## TTC9C – Tetratricopeptide repeat protein 9C, Homo sapiens [Q8N5M4] (entries 1 to 233 of 467)

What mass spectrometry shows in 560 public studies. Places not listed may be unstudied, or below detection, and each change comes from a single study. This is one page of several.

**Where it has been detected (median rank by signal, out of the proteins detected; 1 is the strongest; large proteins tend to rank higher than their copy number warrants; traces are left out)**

• telencephalic organoids: #700 of 5900 (1 study)
• 2-cell embryo: #720 of 6100 (1 study)
• germinal vesicle oocytes: #820 of 6000 (1 study)
• double-positive cells: #900 of 5800 (1 study)
• BEAS-2B cells: #660 of 2500 (1 study)
• cultured adipocytes: #1000 of 6000 (1 study)
• PANC-1 and stellate cell co-culture: #660 of 2200 (1 study)
• neurons: #1100 of 5800 (1 study)
• MDA-MB-415 cells: #1100 of 4000 (1 study)
• stem cell-derived islets: #1200 of 4700 (1 study)
• glioma stem cells: #1800 of 8500 (2 studies, 1700 to 1800)
• SK-N-BE(2) cells: #1800 of 7600 (1 study)
• MDA-MB-468 cells: #1900 of 7400 (2 studies, 1600 to 2200)
• NBL-S cells: #1400 of 3900 (1 study)
• SEM cells: #2100 of 8100 (1 study)
• HCC1937 cells: #1500 of 4100 (1 study)
• low-grade serous ovarian carcinoma cell lines: #1700 of 5500 (1 study)
• MD55A3 cells: #2100 of 7700 (1 study)
• choroid plexus organoids: #1900 of 6300 (1 study)
• brain: #1800 of 5500 (2 studies, 1700 to 1800)
• bronchoalveolar lavage fluid: #1600 of 4600 (1 study)
• CA1 region of hippocampus: #1800 of 5300 (1 study)
• SU-DIPGXIII cells: #1200 of 2600 (1 study)
• LX-2 cells: #2100 of 7300 (2 studies)
• Jurkat cells: #2000 of 6200 (17 studies, middle half 1600 to 2600)
• iPSC-derived midbrain progenitor cells: #2100 of 6700 (1 study)
• trophectoderm-like cells: #2400 of 8600 (1 study)
• OECM-1 cells: #2100 of 6700 (1 study)
• LGG275 astrocytoma cells: #1900 of 5300 (1 study)
• Ramos cells: #2100 of 6600 (3 studies, 1800 to 3100)
• organotypic epidermis: #2200 of 6700 (1 study)
• OV81.2 cells: #2300 of 7200 (1 study)
• T-ALL cells: #1900 of 4800 (2 studies, 1100 to 2700)
• EBC-1 cells: #1900 of 5000 (2 studies, 1800 to 2000)
• entorhinal cortex: #1900 of 4800 (1 study)
• BT40 cells: #1900 of 4600 (1 study)
• prostate cancer cells: #2700 of 9600 (1 study)
• SK-OV-3 cells: #1900 of 4800 (3 studies, 1900 to 2800)
• medulloblastoma tumor: #2500 of 8300 (1 study)
• HMEC-1 cells: #1600 of 3300 (1 study)
• osteosarcoma cells: #2400 of 7100 (1 study)
• perirhinal cortex: #2000 of 4900 (1 study)
• brainstem organoids: #1600 of 3000 (1 study)
• coronary artery smooth muscle cells: #1800 of 4000 (1 study)
• giant cell tumor of bone cells: #2400 of 7000 (1 study)
• 1321N1 cells: #3000 of 11000 (1 study)
• JeKo-1 cells: #2100 of 5500 (1 study)
• middle temporal gyrus: #1700 of 3200 (1 study)
• sensorimotor cortex: #1600 of 3200 (1 study)
• SK-HEP-1 cells: #1800 of 3600 (1 study)
• B-ALL cells: #1300 of 1800 (1 study)
• teratoma: #1700 of 3400 (1 study)
• MV4-11 cells: #2400 of 6300 (6 studies, 1300 to 3400)
• U-87 MG cells: #2600 of 7900 (2 studies, 2400 to 2900)
• SW480 cells: #2700 of 7900 (5 studies, 1800 to 3500)
• AC16 cells (Homo sapiens with Severe acute respiratory syndrome coronavirus 2): #2000 of 4400 (1 study)
• diffuse intrinsic pontine glioma cells: #1500 of 2600 (1 study)
• bone marrow mesenchymal stem cells: #2300 of 5500 (2 studies, 1500 to 3000)
• H226 cells: #1700 of 3100 (1 study)
• RPMI-8226 cells: #2400 of 6200 (2 studies)
• platelets: #1900 of 3800 (2 studies, 1800 to 1900)
• dermal lymphatic endothelial cells: #2100 of 4600 (1 study)
• NLF cells: #1800 of 3600 (1 study)
• Merkel cell carcinoma xenograft tumor (Homo sapiens with Mus musculus): #3200 of 11000 (1 study)
• H1299 cells: #2700 of 7300 (3 studies, 2400 to 3500)
• SUM159PT cells: #2300 of 5400 (2 studies, 1500 to 3100)
• Hs 578T cells: #2300 of 5500 (1 study)
• SK-MEL-239 cells: #2100 of 4700 (1 study)
• OVCAR-3 cells: #2900 of 8700 (2 studies, 2100 to 3800)
• EGI-1 cells: #2400 of 5800 (1 study)
• HL-60 cells: #2300 of 5400 (3 studies, 1100 to 3400)
• T24 cells: #2800 of 7700 (2 studies, 2100 to 3500)
• iPSC-derived midbrain dopaminergic neurons: #2600 of 6800 (2 studies, 1900 to 3400)
• T47D cells: #2400 of 5900 (3 studies, 1800 to 3500)
• skin organoid epidermis: #2700 of 7100 (1 study)
• lymphoma cell lines: #3000 of 9100 (1 study)
• RS4;11 cells: #2400 of 5800 (1 study)
• OE33 cells: #2200 of 4600 (2 studies, 1600 to 2700)
• neural progenitor cells: #2700 of 7300 (3 studies, 1100 to 3900)
• HEK293T cells: #2400 of 5500 (18 studies, middle half 1800 to 3200)
• neutrophils: #1600 of 2500 (1 study)
• MEG-01 cells: #2800 of 7300 (2 studies, 2200 to 3300)
• DLD-1 cells: #2100 of 4200 (8 studies, middle half 1900 to 2300)
• VL-17A cells: #2600 of 6100 (1 study)
• MFM223 and MDA-MB-231 cells: #2700 of 6900 (1 study)
• MCF-7 cells: #2700 of 6500 (16 studies, middle half 2000 to 3600)
• induced hepatocytes: #2500 of 5900 (1 study)
• HCT-15 cells: #2500 of 5900 (2 studies, 1400 to 3700)
• LNCaP AI cells: #2700 of 6700 (1 study)
• SD-1 cells: #2500 of 5700 (1 study)
• hippocampus: #2200 of 4200 (3 studies, 1800 to 2700)
• hepatic progenitor cells: #2000 of 3400 (1 study)
• hESC-derived organoids: #2900 of 7200 (1 study)
• BT-474 cells: #3100 of 8000 (2 studies, 2900 to 3200)
• podocytes: #1700 of 2400 (1 study)
• PC-3 cells: #3000 of 7500 (5 studies, 2600 to 4000)
• SQ20B cells: #2000 of 3200 (1 study)
• naive pluripotent stem cells: #2300 of 4300 (1 study)
• A2780 cells: #3000 of 7300 (3 studies, 2800 to 4200)
• T cells: #2400 of 4800 (4 studies, 1100 to 2800)
• BxPC-3 cells: #2000 of 3400 (2 studies)
• KM12 cells: #2900 of 6700 (1 study)
• A375R cells: #2700 of 5600 (1 study)
• DU145 cells: #2800 of 6200 (2 studies, 2400 to 3200)
• mammary epithelial and breast cancer cell lines: #2300 of 4300 (1 study)
• HT-29 cells: #3100 of 7500 (5 studies, 2400 to 4000)
• MDA-MB-231 cells: #2700 of 5700 (20 studies, middle half 2000 to 3400)
• parietal cortex: #2200 of 3700 (1 study)
• mesenchymal stem cells: #3000 of 7200 (2 studies, 2400 to 3700)
• SH-SY5Y cells: #3100 of 7500 (10 studies, middle half 2100 to 3500)
• myoblasts: #2100 of 3400 (1 study)
• IMR-90 cells: #3100 of 7500 (1 study)
• DAOY cells: #2800 of 5900 (2 studies, 2400 to 3200)
• melanoma cells: #2800 of 6100 (2 studies, 2300 to 3300)
• HFF-1 cells (Homo sapiens with Monkeypox virus): #2000 of 3000 (1 study)
• A431 cells: #3200 of 7900 (3 studies, 2400 to 5400)
• U2OS cells: #3200 of 7600 (7 studies, 2100 to 5400)
• hepatocyte-like cells: #2100 of 3300 (1 study)
• colon: #2500 of 4800 (1 study)
• CD34+ hematopoietic stem/progenitor cells: #3000 of 7000 (1 study)
• induced regulatory T cells: #2200 of 3500 (1 study)
• HEK293A cells: #2400 of 4400 (1 study)
• induced pluripotent stem cells: #3200 of 7800 (12 studies, middle half 2500 to 3700)
• A549 cells (Homo sapiens with Influenza A virus): #3100 of 7100 (4 studies, 2800 to 5900)
• pancreatic cancer cell lines: #2200 of 3500 (1 study)
• TT cells: #3300 of 8100 (1 study)
• MelJuSo cells: #3000 of 6700 (1 study)
• LUHMES cells: #2600 of 4700 (2 studies, 2200 to 2900)
• A549 cells: #3200 of 7500 (13 studies, middle half 2500 to 4000)
• HFFF-TERT fibroblasts (Homo sapiens with human cytomegalovirus): #2800 of 5800 (1 study)
• umbilical vein endothelial cells: #2900 of 6200 (2 studies, 2900 to 3000)
• skin fibroblasts: #2500 of 4500 (3 studies, 2000 to 2800)
• A375 cells: #3000 of 6200 (9 studies, middle half 2800 to 3700)
• medulloblastoma: #3300 of 7700 (2 studies, 2500 to 4100)
• HaCaT cells: #3500 of 8400 (3 studies, 3100 to 4100)
• RPE1 cells: #2700 of 5100 (2 studies, 2400 to 3000)
• brain microvascular endothelial cells: #2800 of 5300 (3 studies, 2300 to 3400)
• HaCaT cells (Homo sapiens with Human alphaherpesvirus 1): #3100 of 6600 (1 study)
• C-28/I2 cells: #2300 of 3800 (1 study)
• KG-1a cells: #2900 of 6000 (1 study)
• OV231 cells: #3200 of 7200 (1 study)
• occipital cortex: #2300 of 3800 (1 study)
• HFF-1 cells: #2600 of 4700 (4 studies, 1300 to 3300)
• myoblasts (Homo sapiens with Zika virus): #2200 of 3300 (1 study)
• frontal cortex: #2500 of 4100 (3 studies, 1800 to 2600)
• iPSC-derived neurons: #3200 of 6900 (5 studies, 2600 to 4700)
• NCI-H292 cells: #2900 of 6000 (1 study)
• OVCAR-8 cells: #3000 of 6300 (2 studies, 1800 to 4300)
• GP2d cells: #3100 of 6700 (1 study)
• SK-N-BE(2)-C cells: #2600 of 4700 (1 study)
• MRC-5 cells: #2300 of 3500 (1 study)
• placental villi (Homo sapiens with Zika virus): #2200 of 3200 (1 study)
• trophoblast stem cells: #2800 of 5200 (2 studies, 2700 to 2900)
• SK-N-SH cells: #2200 of 3300 (1 study)
• CCRF-CEM cells: #2300 of 3600 (1 study)
• iPSC-derived cardiac cells: #3200 of 6800 (1 study)
• induced neurons: #3400 of 7600 (3 studies, 2300 to 3600)
• THP-1 cells: #2800 of 5300 (6 studies, 890 to 3800)
• GAMG cells: #3200 of 7000 (2 studies, 2900 to 3600)
• QBI-293 cells: #3200 of 7000 (1 study)
• temporal lobe: #2400 of 3800 (1 study)
• Huh7 cells: #3500 of 8200 (5 studies, 1400 to 4800)
• RCC4 cells: #3100 of 6300 (1 study)
• activated CD4+ T cells: #2300 of 3400 (1 study)
• ABC-1 cells: #2200 of 3300 (1 study)
• substantia nigra: #2800 of 5200 (1 study)
• dermal fibroblasts: #2900 of 5300 (6 studies, 2100 to 3600)
• bone marrow plasma cells: #2500 of 3900 (1 study)
• COR-L24 cells: #3600 of 8500 (1 study)
• ALL-SIL cells: #2300 of 3300 (1 study)
• SK-N-SH cells (Homo sapiens with West Nile virus): #2200 of 3200 (1 study)
• kidney endothelial cells: #3700 of 8500 (1 study)
• iPSC-derived cardiomyocyte differentiation culture: #2600 of 4400 (1 study)
• keratinocytes: #2600 of 4300 (1 study)
• cerebral organoids: #3200 of 6500 (6 studies, 2300 to 4500)
• iPSC-derived astrocytes (Homo sapiens with JC polyomavirus): #3500 of 7600 (1 study)
• Caco-2 cells: #2700 of 4500 (3 studies, 1700 to 3600)
• PNT1A cells: #2900 of 5300 (1 study)
• HEK293 cells: #3400 of 7100 (22 studies, middle half 2900 to 4000)
• microglia: #3400 of 7200 (1 study)
• RPTEC/TERT1 cells: #2500 of 4000 (1 study)
• QH cells: #2400 of 3500 (1 study)
• HT-1080 cells: #2900 of 5000 (5 studies, 1200 to 5000)
• H9 embryonic stem cells: #2700 of 4600 (1 study)
• embryonic stem cells: #3700 of 8400 (2 studies, 3000 to 4400)
• U251 cells: #3300 of 6600 (2 studies, 2700 to 3900)
• kidney cortex: #3200 of 6200 (1 study)
• SaOS-2 cells: #3400 of 7000 (1 study)
• iPSC-derived myoblasts: #3100 of 5700 (1 study)
• sperm: #2900 of 5000 (3 studies, 2300 to 3500)
• LM3 cells: #3000 of 5300 (1 study)
• pericytes (Homo sapiens with Severe acute respiratory syndrome coronavirus 2): #3300 of 6500 (1 study)
• cultured cancer cells: #3700 of 8300 (1 study)
• PEO1 cells: #3200 of 6300 (1 study)
• H441 cells: #3600 of 7700 (2 studies, 3300 to 3900)
• RKO cells: #3500 of 7300 (2 studies, 3300 to 3700)
• SW1463 cells: #3800 of 8600 (1 study)
• mobilized peripheral blood CD34+ cells: #3700 of 8300 (1 study)
• NIH:OVCAR-3 cells: #2900 of 4900 (1 study)
• Ewing sarcoma cells: #3500 of 7300 (1 study)
• SiHa cells (Homo sapiens with Human papillomavirus type 16): #2600 of 3900 (1 study)
• cortical organoids: #2900 of 4900 (3 studies, 2200 to 2900)
• osteoblasts: #3500 of 7100 (1 study)
• T-REx-293 cells: #3500 of 7100 (2 studies, 3200 to 3700)
• BJ-5ta cells: #3300 of 6400 (1 study)
• SK-N-SH cells (Homo sapiens with Severe acute respiratory syndrome coronavirus 2): #2800 of 4600 (1 study)
• SK-MEL-28 cells: #4300 of 11000 (1 study)
• HepG2 cells: #3500 of 6900 (14 studies, middle half 2700 to 3800)
• cancer cell lines: #3600 of 7300 (1 study)
• luminal progenitor cells: #3200 of 5800 (1 study)
• lung adenocarcinoma cells: #3500 of 7100 (2 studies, 3500 to 3600)
• HFFF-TERT fibroblasts (Homo sapiens with Human betaherpesvirus 5): #3700 of 7800 (1 study)
• hepatocytes: #2800 of 4500 (1 study)
• MM6 cells: #3200 of 5900 (1 study)
• endothelial cells: #2800 of 4300 (1 study)
• LP-1 cells: #3800 of 8100 (1 study)
• pericytes (Homo sapiens with Human immunodeficiency virus 1 with Severe acute respiratory syndrome coronavirus 2): #3400 of 6500 (1 study)
• OCI-AML3 cells: #3000 of 5200 (2 studies, 2200 to 3900)
• DKFZ-BT40 cells: #3200 of 5600 (1 study)
• colorectal tumor: #4200 of 10000 (1 study)
• ME-1 cells: #3200 of 5800 (1 study)
• renal proximal tubular epithelial cells (Homo sapiens with BK polyomavirus): #3700 of 7500 (1 study)
• leukemic stem/progenitor cells: #3800 of 7800 (1 study)
• THP-1 cells (Homo sapiens with Semliki Forest virus): #3000 of 4900 (1 study)
• JHOC-5 cells: #3500 of 6900 (2 studies, 3200 to 3900)
• renal proximal tubular epithelial cells: #3700 of 7500 (1 study)
• liver sinusoidal endothelial cells: #3500 of 6800 (1 study)
• cerebellum: #2700 of 3900 (1 study)
• CaOV3 cells: #3000 of 5000 (1 study)
• NCI-H1975 cells: #3800 of 7900 (1 study)
• kidney organoids: #2800 of 4200 (1 study)
• Kasumi-1 cells: #3100 of 5200 (2 studies, 2800 to 3500)
• iPSC-derived dopaminergic neurons: #4000 of 8800 (1 study)